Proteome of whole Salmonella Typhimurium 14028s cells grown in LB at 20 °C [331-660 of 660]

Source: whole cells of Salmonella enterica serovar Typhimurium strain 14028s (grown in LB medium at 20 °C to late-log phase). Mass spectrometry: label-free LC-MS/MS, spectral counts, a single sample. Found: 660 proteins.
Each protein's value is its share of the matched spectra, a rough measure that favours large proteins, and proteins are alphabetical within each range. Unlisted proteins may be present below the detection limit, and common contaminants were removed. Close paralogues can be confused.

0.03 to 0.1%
A0A315G791 (FCD domain-containing protein); A0A447PG59 (Purine nucleoside phosphoramidase); A0A447TWD9 (Glucarate dehydratase); A5895_00460 (Sugar phosphatase); A5895_13020 (Flavodoxin); A5895_19195 (Lysozyme inhibitor); A5895_22220 (Addiction module toxin, GnsA/GnsB family); A5895_26485 (Carbonic anhydrase); accD (Acetyl-coenzyme A carboxylase carboxyl transferase subunit beta); ACH21_03630 (DUF469 domain-containing protein); adhE (Aldehyde-alcohol dehydrogenase); AH079_11405 (Outer membrane protein TolC); AH079_21165 (FMN-binding protein MioC); AH557_13975 (Fructuronate reductase); AIE18_16305 (ABC transporter ATP-binding protein); alaS (Alanine--tRNA ligase); apt (Adenine phosphoribosyltransferase); arnB (UDP-4-amino-4-deoxy-L-arabinose--oxoglutarate aminotransferase); aroG (Phospho-2-dehydro-3-deoxyheptonate aldolase); aspA_3 (Aspartate ammonia-lyase); atpD_2 (ATP synthase subunit beta); AXN14_00315 (Glutathione S-transferase GstB); AXN14_08440 (Oxidative stress defense protein).
AXN36_03605 (Alkene reductase); AXN36_16935 (Arginine ABC transporter substrate-binding protein); bamC (Outer membrane protein assembly factor BamC); bglX (Periplasmic beta-glucosidase); C9E93_20230 (Phosphoenolpyruvate synthase); C9E94_15165 (YjhT family mutarotase); cap (Catabolite activator protein); carA (Carbamoyl phosphate synthase small chain); cheW (Chemotaxis protein CheW); clpB (Chaperone protein ClpB); clpP (ATP-dependent Clp protease proteolytic subunit); CQE41_15180 (Nuclear transport factor 2 family protein); dapD (2,3,4,5-tetrahydropyridine-2,6-dicarboxylate N-succinyltransferase); dapE (Succinyl-diaminopimelate desuccinylase); DAX52_002250 (Oxidoreductase); DAX73_00045 (Peptidyl-prolyl cis-trans isomerase); DAX73_07870 (Flagellin); DAX73_14880 (MBL fold metallo-hydrolase); DAX91_22930 (Ribonucleoside-diphosphate reductase 1 subunit beta); DAX98_003295 (Antibiotic biosynthesis monooxygenase); deoA (Thymidine phosphorylase); DLR06_14665 (Metalloprotease PmbA); DM051_17715 (Nitrogen regulatory protein).
dnaJ (Chaperone protein DnaJ); DOW74_01870 (Lysozyme inhibitor LprI family protein); dps (DNA protection during starvation protein); DRU74_01755 (Glyoxalase); DSF98_14200 (UDP-glucose 4-epimerase); DSG96_06595 (Isocitrate lyase); DSG96_19460 (DUF2501 domain-containing protein); E2856_01855 (DUF2498 family protein); E2856_19195 (Phosphoglucomutase); E2856_20105 (Flagellar hook protein FlgE); elaB (Stress response protein ElaB); F0D14_21200 (ParB/RepB/Spo0J family partition protein); F1J57_17125 (General stress protein); F1J57_22055 (Succinate dehydrogenase iron-sulfur subunit); F3550_07115 (Gfo/Idh/MocA family oxidoreductase); F3613_04150 (Aldo/keto reductase); F3613_21890 (Bacterioferritin); F3P74_04860 (Transporter substrate-binding domain-containing protein); F3P74_14345 (Tail-specific protease); F9P26_02890 (Glutathionylspermidine synthase family protein); F9Q54_02410 (DUF883 domain-containing protein); fabA (3-hydroxydecanoyl-[acyl-carrier-protein] dehydratase); fdx (2Fe-2S ferredoxin).
fis (DNA-binding protein Fis); flgD (Basal-body rod modification protein FlgD); folP (Dihydropteroate synthase); ftsY (Signal recognition particle receptor FtsY); fusA_1 (Elongation factor G); FZ516_03685 (DUF945 domain-containing protein); G1E63_23085 (Stringent starvation protein B); G1H61_15575 (GMP reductase); G3A03_13115 (DUF2756 family protein); garL (5-keto-4-deoxy-D-glucarate aldolase); GB037_06375 (SIS domain-containing protein); GB091_21265 (Flavodoxin/ferredoxin--NADP reductase); GB248_02140 (Aldehyde dehydrogenase family protein); GB248_03570 (Peroxiredoxin OsmC); GB248_04280 (Riboflavin synthase); GB248_14740 (Acetyl-CoA C-acyltransferase); GBW17_20870 (Secreted protein); GBW64_17360 (DUF2511 domain-containing protein); gcpE (GcpE protein); gcvP (Glycine dehydrogenase (decarboxylating)); ghrA (Glyoxylate/hydroxypyruvate reductase A); glnH (Glutamine-binding periplasmic protein); glpX (Fructose-1,6-bisphosphatase).
gltL (Amino acid ABC transporter ATP-binding protein); gltX (Glutamate--tRNA ligase); hemC (Porphobilinogen deaminase); hisJ_2 (Histidine-binding periplasmic protein); hscB (Co-chaperone protein HscB); ileS (Isoleucine--tRNA ligase); infA (Translation initiation factor IF-1); infC (Translation initiation factor IF-3); JG555_15070 (PhoH-like protein); JR37_19900 (Peptidyl-prolyl cis-trans isomerase); kdsB (3-deoxy-manno-octulosonate cytidylyltransferase); lon_1 (Lon protease); lppA (Major outer membrane lipoprotein Lpp); lptA (Lipopolysaccharide export system protein LptA); lrp (Leucine-responsive regulatory protein); maoP (Macrodomain Ori protein); mdoD_2 (Glucan biosynthesis protein D); mdoG (Glucans biosynthesis protein G); metK (S-adenosylmethionine synthase); mgsA_2 (Methylglyoxal synthase); modA (Molybdate ABC transporter substrate-binding protein); nanE2 (Putative N-acetylmannosamine-6-phosphate 2-epimerase); nanK (N-acetylmannosamine kinase).
narL_2 (Nitrate/nitrite response regulator protein NarL); NCTC129_02301 (Protein CreA); NCTC6754_01007 (Protein YjdM); nuoE (NADH-quinone oxidoreductase subunit E); nuoF (NADH-quinone oxidoreductase subunit F); nusB (Transcription antitermination protein NusB); ompH (Chaperone protein Skp); pfkA (ATP-dependent 6-phosphofructokinase); pgl (6-phosphogluconolactonase); pheS (Phenylalanine--tRNA ligase alpha subunit); pmrG (Lipopolysaccharide core heptose(II)-phosphate phosphatase); proS (Proline--tRNA ligase); pspA (Phage shock protein A); purH_2 (Phosphoribosylaminoimidazolecarboxamide formyltransferase and IMP cyclohydrolase); purK (Multifunctional fusion protein); purM (Phosphoribosylformylglycinamidine cyclo-ligase); pyrC (Dihydroorotase); pyrI (Aspartate carbamoyltransferase regulatory chain); rbsK_6 (Ribokinase); rcsB (Transcriptional regulatory protein RcsB); rfaE (Bifunctional protein HldE); rfbF (Glucose-1-phosphate cytidylyltransferase); rimM (Ribosome maturation factor RimM).
rimP (Ribosome maturation factor RimP); rne (Ribonuclease E); rnk (Regulator of nucleoside diphosphate kinase); rph (Ribonuclease PH); rplB (Large ribosomal subunit protein uL2); rplX (Large ribosomal subunit protein uL24); rpoB (DNA-directed RNA polymerase subunit beta); rpoS (RNA polymerase sigma factor RpoS); rpsB_1 (Small ribosomal subunit protein uS2); rpsL (Small ribosomal subunit protein uS12); rpsT (Small ribosomal subunit protein bS20); rraA (Regulator of ribonuclease activity A); rsD (Regulator of sigma D); rsmC (Ribosomal RNA small subunit methyltransferase C); S308_03140 (Molybdopterin adenylyltransferase); SBOV02081 (UPF0253 protein YaeP); SBOV26061 (Protein IscX); serC (Phosphoserine aminotransferase); sitB (Iron transport ATP-binding protein); suhB (Inositol-1-monophosphatase); surA (Chaperone SurA); talB_3 (Transaldolase B); trpS_3 (Tryptophanyl-tRNA synthetase).
trxA_3 (Thioredoxin 1); trxB (Thioredoxin reductase); ubiG (Ubiquinone biosynthesis O-methyltransferase); upp_2 (uracil phosphoribosyltransferase); uspE (Universal stress protein E); XT48_18575 (Rho-binding antiterminator); ybbN (Chaperedoxin); ybcJ (Ribosome-associated protein); ybiS (L,D-transpeptidase); yeaA (Peptide methionine sulfoxide reductase MsrB); yeaD (Putative glucose-6-phosphate 1-epimerase); yebF (Protein YebF); yeeN (Probable transcriptional regulatory protein YeeN); yeiP (Elongation factor P-like protein); ygiW_2 (Periplasmic protein); yhbO (General stress protein 18); yhbY (RNA-binding protein YhbY); yihI (Der GTPase-activating protein YihI); yjbR_2 (MmcQ/YjbR family DNA-binding protein); yjgA (Dual-action ribosomal maturation protein DarP); yobA (Copper resistance protein CopC); yrbA (Acid stress protein IbaG).

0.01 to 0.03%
A0A379WLG8 (dITP/XTP pyrophosphatase); A0A379WQV9 (YfcL protein); A0A447PE79 (Uncharacterized protein); A5895_01265 (ArsC family reductase); ACV85_00935 (NADP-dependent oxidoreductase); AGQ41_18515 (Spy/CpxP family protein refolding chaperone); AHU48_07710 (Sel1 repeat family protein); arcB (Aerobic respiration control sensor protein); argD (Acetylornithine/succinyldiaminopimelate aminotransferase); asd (Aspartate-semialdehyde dehydrogenase); asnA (Aspartate--ammonia ligase); aspA (Aspartate ammonia-lyase); aspA_2 (Aspartate ammonia-lyase); aspS (Aspartate--tRNA ligase); AXN36_05950 (Protein tas); AXO93_08930 (ROK family protein); C9E93_00110 (DUF1471 domain-containing protein); C9E93_20365 (Murein L,D-transpeptidase); C9E94_03740 (Thiol:disulfide interchange protein); cobB (NAD-dependent protein deacylase).
csiD_2 (Protein CsiD); CVB07_09515 (N(4)-acetylcytidine amidohydrolase); cysH (Phosphoadenosine 5'-phosphosulfate reductase); cysQ (3'(2'),5'-bisphosphate nucleotidase CysQ); cysS (Cysteine--tRNA ligase); D7N80_03370 (Lipopolysaccharide export system ATP-binding protein LptB); D7N80_03805 (DUF1090 domain-containing protein); dacA (serine-type D-Ala-D-Ala carboxypeptidase); DAX72_005505 (tRNA/rRNA methyltransferase); DAX91_13065 (Periplasmic or exported protein); DAX91_17830 (Chemotaxis protein CheA); DAX91_20165 (Iron-sulfur cluster carrier protein); DAX91_22400 (TraT complement resistance protein); deoD (Purine nucleoside phosphorylase DeoD-type); DK093_01500 (Protein YaiA); DK093_21645 (Acetyltransferase); DRU74_15290 (Transcriptional repressor MprA); DSG96_17765 (Quaternary amine transport ATP-binding protein); DSG96_19910 (DUF2884 family protein); DUQ85_08685 ((2E,6E)-farnesyl diphosphate synthase).
DUQ85_11795 (YncE family protein); DUR27_01950 (Serine/threonine kinase YeaG); dut_2 (Deoxyuridine 5'-triphosphate nucleotidohydrolase); E2856_06370 (Aminotransferase); engB_2 (ATP/GTP-binding protein); entA (2,3-dihydro-2,3-dihydroxybenzoate dehydrogenase); epd (D-erythrose-4-phosphate dehydrogenase); F0D14_03070 (2-oxoadipate dioxygenase/decarboxylase); F0D14_21230 (DNA-binding protein); F0M28_05165 (Lipoprotein); F3P74_00760 (DUF1315 family protein); fabH (Beta-ketoacyl-[acyl-carrier-protein] synthase III); fadB_1 (Enoyl-CoA hydratase); fdhE (Protein FdhE); ffh (Signal recognition particle protein); fliN (Flagellar motor switch protein FliN); fms (Peptide deformylase); fmt (Methionyl-tRNA formyltransferase); folA (Dihydrofolate reductase); ftsA (Cell division protein FtsA).
fucO (Lactaldehyde reductase); fumD (Fumarase D); FZ523_00760 (Ribonuclease I); G1G60_15975 (Soluble lytic murein transglycosylase); G1H57_16350 (Glucanase); G1H61_17435 (Elongation factor P); GBW64_18390 (Sulfate-binding protein); glmM_1 (Phosphoglucosamine mutase); glmU (Bifunctional protein GlmU); gloA (Lactoylglutathione lyase); gltA (Citrate synthase); gpmA_2 (Phosphoglyceromutase); greA_2 (Transcription elongation factor); gst (Glutathione S-transferase); hflK (Protein HflK); hisP (Histidine ABC transporter ATP-binding protein HisP); hpaG (4-hydroxyphenylacetate degradation bifunctional isomerase/decarboxylase); hpt (Hypoxanthine phosphoribosyltransferase); hslV (ATP-dependent protease subunit HslV); htpG (Chaperone protein HtpG).
hutU (Urocanate hydratase); iraP (Anti-adapter protein IraP); JG555_02725 (DUF883 domain-containing protein); kbl_1 (2-amino-3-ketobutyrate coenzyme A ligase); leuB (3-isopropylmalate dehydrogenase); lexA (LexA repressor); lipA (Lipoyl synthase); livk (High-affinity branched-chain amino acid ABC transporter substrate-binding protein LivK); lpxA (Acyl-[acyl-carrier-protein]--UDP-N-acetylglucosamine O-acyltransferase); lpxD (UDP-3-O-(3-hydroxymyristoyl)glucosamine N-acyltransferase); manA (Mannose-6-phosphate isomerase); menB (1,4-dihydroxy-2-naphthoyl-CoA synthase); msrA_2 (Peptide methionine sulfoxide reductase MsrA); mtlD (Mannitol-1-phosphate 5-dehydrogenase); murA (UDP-N-acetylglucosamine 1-carboxyvinyltransferase); murD (UDP-N-acetylmuramoylalanine--D-glutamate ligase); murQ_2 (Phophosugar binding protein); nagD (Ribonucleotide monophosphatase NagD); nagZ (Beta-hexosaminidase); NCTC5798_01046 (Probable ketoamine kinase YniA).
NCTC6754_02124 (Glutathione S-transferase); NCTC8258_03943 (Putative tail component of prophage); NCTC8261_02339 (Sugar phosphotransferase component II B); nrdR (Transcriptional repressor NrdR); nuoB_2 (NADH dehydrogenase I chain B); orn (Oligoribonuclease); oxyR (Morphology and auto-aggregation control protein); panB (3-methyl-2-oxobutanoate hydroxymethyltransferase); pdxJ (Pyridoxine 5'-phosphate synthase); pflB_1 (Formate acetyltransferase); pheT (Phenylalanine--tRNA ligase beta subunit); prfA (Peptide chain release factor 1); proA (Gamma-glutamyl phosphate reductase); pspE (Thiosulfate sulfurtransferase PspE); purH_1 (Bifunctional purine biosynthesis protein PurH); purR (HTH-type transcriptional repressor PurR); pyrE (Orotate phosphoribosyltransferase); pyrF (Orotidine 5'-phosphate decarboxylase); pyrH (Uridylate kinase); rdoA (Stress response kinase A).
rfbB (dTDP-glucose 4,6-dehydratase); rfbD_2 (dTDP-4-dehydrorhamnose reductase); rlmJ (Ribosomal RNA large subunit methyltransferase J); rmlA (Glucose-1-phosphate thymidylyltransferase); rplP (Large ribosomal subunit protein uL16); rsuA (Pseudouridine synthase); S301_12450 (YicC family protein); SBOV44621 (23S rRNA (guanosine-2'-O-)-methyltransferase RlmB); speD (S-adenosylmethionine decarboxylase proenzyme); sthA_2 (Soluble pyridine nucleotide transhydrogenase); talA (Transaldolase); tdk (Thymidine kinase); trpB (Tryptophan synthase beta chain); uvrY (Response regulator UvrY); xseB (Exodeoxyribonuclease 7 small subunit); yabJ (RutC family protein YoaB); yaeT_4 (Outer membrane protein assembly factor BamA); ybeD (UPF0250 protein YbeD); ybiB (DNA-binding protein YbiB); yceH (UPF0502 protein YceH).
ydgT (Transcription modulator YdgT); yebC_1 (Probable transcriptional regulatory protein YebC); yfcD (Uncharacterized Nudix hydrolase YfcD); ygfZ_1 (Folate-dependent protein for Fe/S clustersynthesis/repair in oxidative stress); yibT (Protein yibT); yjjK (ABC transporter); zapA (Cell division protein ZapA).